HNRNPUL2 (Heterogeneous nuclear ribonucleoprotein U-like protein 2), Oryctolagus cuniculus

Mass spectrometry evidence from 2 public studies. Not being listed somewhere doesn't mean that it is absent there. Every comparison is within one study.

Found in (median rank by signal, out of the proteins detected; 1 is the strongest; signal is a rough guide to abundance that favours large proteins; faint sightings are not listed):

  heart left ventricle — no. 510 of 4300 (1 study)
  liver (Oryctolagus cuniculus with Rabbit haemorrhagic disease virus) — no. 450 of 1200 (1 study)
  liver — no. 450 of 1100 (1 study)